**Metabolite differences between kidney and heart interstitial fluid in mice**

Interstitial fluid was collected by gentle centrifugation of freshly excised kidney and heart pieces from the same roughly 12-week-old C57BL/6J;129/SvJ hybrid mice. Polar metabolites were measured by HILIC LC-MS, and levels in kidney fluid were compared with those in heart fluid. The kidney is rich in gamma-glutamyl transferase, an enzyme that breaks down extracellular glutathione. The kidney also makes guanidinoacetate for creatine synthesis.

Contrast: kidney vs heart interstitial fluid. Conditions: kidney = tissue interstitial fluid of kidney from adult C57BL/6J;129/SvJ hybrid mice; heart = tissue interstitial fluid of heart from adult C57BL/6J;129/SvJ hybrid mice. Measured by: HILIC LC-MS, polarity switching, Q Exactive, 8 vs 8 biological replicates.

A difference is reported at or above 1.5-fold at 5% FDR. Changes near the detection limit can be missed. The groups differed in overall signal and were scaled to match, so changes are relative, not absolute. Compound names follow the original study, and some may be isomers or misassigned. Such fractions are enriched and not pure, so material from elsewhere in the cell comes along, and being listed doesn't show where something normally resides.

Of 196 compounds tested, 73 were higher and 69 lower in “kidney” than in “heart”.

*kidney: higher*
compound	fold	consistent replicates
Glucuronic acid	500x	8/8
Glycerophosphocholine	55x	8/8
Xanthurenic acid	46x	8/8
Glutarylcarnitine	23x	8/8
Guanidoacetic acid	23x	8/8
Guanidinosuccinic acid	22x	8/8
Guanine	15x	8/8
4-Hydroxyphenylpyruvic acid	14x	8/8
gamma-Glutamylglycine	14x	8/8
Gluconic acid	13x	8/8
gamma-Glutamylphenylalanine	13x	8/8
Kynurenic acid	12x	8/8
beta-Citrylglutamic acid	12x	8/8
N6-Acetyllysine	12x	8/8
Glycerophosphoethanolamine	11x	8/8
N-Acetylhexosamine	11x	8/8
Homocysteine	9x	8/8
Hexanoylglycine	8.3x	8/8
Cystathionine	8.3x	8/8
Ureidopropionic acid	7.1x	8/8
Hexanoylglutamine	6.9x	8/8
N-Acetylglutamine	6.8x	8/8
5-Aminovaleric acid	6.6x	8/8
4-Guanidinobutanoic acid	5.8x	8/8
N-Acetylglutamic acid	5.7x	8/8
Homocitrulline	5.6x	8/8
N-Acetylarginine	5.6x	8/8
gamma-Glutamylglutamine	5.3x	8/8
Hippuric acid	5.3x	8/8
Thiamine	5.3x	8/8
gamma-Glutamylglutamic acid	5x	8/8
Pyroglutamic acid	5x	8/8
Indole-3-lactic acid	4.8x	8/8
Phenol sulfate	4.4x	8/8
epsilon-(gamma-Glutamyl)lysine	4.2x	8/8
N-Acetylhistidine	4.1x	8/8
CMP	4x	7/8
Aminoadipic acid	3.9x	8/8
Glycine	3.8x	8/8
Betaine	3.8x	8/8
4-Hydroxyproline	3.8x	8/8
Indoxyl sulfate	3.7x	8/8
N-Acetylhexosamine phosphate	3.6x	8/8
Glycerophosphoinositol	3.5x	8/8
Phosphoethanolamine	3.5x	8/8
N-Acetylasparagine	3.5x	8/8
gamma-Glutamylvaline	3.4x	8/8
Phosphoenolpyruvic acid	3.2x	8/8
Xanthosine	3.1x	8/8
Ornithine	3x	8/8
Fructose 6-phosphate	2.9x	8/8
Glucose 6-phosphate	2.6x	7/8
Sedoheptulose 7-phosphate	2.5x	8/8
Raffinose	2.5x	7/8
N-Acetylphenylalanine	2.4x	8/8
Uric acid	2.4x	8/8
Glycylglycine	2.4x	8/8
Uracil	2.3x	8/8
Nicotinamide riboside	2.3x	8/8
3-Hydroxytrimethyllysine	2.2x	7/8
2-Phosphoglyceric acid or 3-Phosphoglyceric acid	2.1x	8/8
Dimethylarginine	2.1x	8/8
N-Acetylneuraminic acid	2.1x	8/8
N-Acetylserine	2.1x	8/8
Choline	2x	8/8
Glucose	2x	8/8
Tyrosine	1.9x	8/8
S-(2-Succinyl)cysteine	1.8x	8/8
Leucine	1.7x	8/8
Pipecolic acid	1.7x	8/8
Pseudouridine	1.6x	8/8
Valine	1.6x	8/8
Creatinine	1.6x	7/8

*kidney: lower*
metabolite	fold	consistent replicates
Glutathione disulfide	410x	8/8
Adenine	46x	8/8
Adenylosuccinic acid	46x	8/8
Glutathione	44x	8/8
Cytidine	39x	8/8
IMP	36x	8/8
Succinylcarnitine or Methylmalonylcarnitine	34x	8/8
Ophthalmic acid	17x	8/8
AMP	12x	8/8
CAR 18:2	12x	8/8
CAR 3:0;DC	11x	8/8
ADP	10x	8/8
Pentose phosphate	10x	8/8
Citrulline	10x	8/8
N-Acetylaspartic acid	9.4x	8/8
CDP-ethanolamine	7.1x	8/8
CAR 18:1	7.1x	8/8
CAR 16:2	6.9x	8/8
GDP	6.6x	8/8
GDP-fucose	6.4x	8/8
CAR 18:0	6.2x	8/8
GDP-glucose	5.7x	8/8
CDP-choline	5.7x	8/8
Kynurenine	5.4x	7/7
Creatine	5.3x	8/8
ATP	5x	8/8
Succinic acid	5x	8/8
CAR 16:0	4.8x	8/8
cAMP	4.7x	7/7
CAR 4:0;OH	4.4x	8/8
CAR 14:2	4.4x	8/8
CAR 16:1	4.2x	8/8
AICAR	4.1x	7/7
Glutamine	4.1x	8/8
4-Hydroxyphenyllactic acid	4x	8/8
GMP	4x	8/8
CAR 14:1	4x	8/8
CAR 18:1;OH	3.9x	8/8
CAR 14:0	3.8x	8/8
N-Acetylaspartylglutamic acid	3.4x	8/8
UDP	3.4x	6/7
UDP-glucose	3.2x	7/8
UDP-N-acetylglucosamine	3.1x	8/8
Succinyladenosine	2.9x	8/8
Taurine	2.8x	8/8
CAR 16:0;OH	2.8x	8/8
Inosine	2.8x	8/8
Glycerophosphoglycerol	2.8x	8/8
CAR 4:0	2.7x	8/8
CAR 3:0	2.7x	8/8
Lactic acid	2.7x	8/8
Pantothenic acid	2.5x	8/8
Homoarginine	2.3x	8/8
Fumaric acid	2.3x	8/8
CAR 16:2;OH	2.2x	8/8
Malic acid	2.2x	8/8
Nicotinamide	2.2x	8/8
Alanine	2.2x	8/8
Carnitine	2.1x	8/8
S-Adenosylhomocysteine	2x	8/8
Adenosine	2x	8/8
XMP	2x	6/8
Orotic acid	1.9x	8/8
Arginine	1.8x	7/8
gamma-Glutamylproline	1.7x	8/8
5'-Methylthioadenosine	1.7x	8/8
CAR 14:1;OH	1.7x	7/8
Deoxycarnitine	1.6x	8/8

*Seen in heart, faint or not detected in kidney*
name	replicates detected
Cysteinylglycine	8/8

In kidney fluid, reduced and oxidized glutathione are far lower and several gamma-glutamyl dipeptides are higher, a pattern consistent with gamma-glutamyl transferase acting on glutathione. Guanidinoacetic acid and glycerophosphocholine are raised, matching renal creatine synthesis and the kidney's osmolytes. Heart fluid is richer in purine nucleotides, adenylosuccinate and long-chain acylcarnitines, which may partly reflect contents leaking from cardiomyocytes during collection.